**K7ERQ8, PCAF_N domain-containing protein in Homo sapiens**

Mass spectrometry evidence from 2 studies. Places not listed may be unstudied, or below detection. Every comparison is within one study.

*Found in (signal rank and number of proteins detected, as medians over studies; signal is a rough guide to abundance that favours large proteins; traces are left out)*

- MAST109 cells  rank 1400 of 8700 (1 study)
- Mast97 cells  rank 1800 of 8700 (1 study)
- KCNR cells  rank 1900 of 8700 (1 study)
- SEM cells  rank 3100 of 8100 (1 study)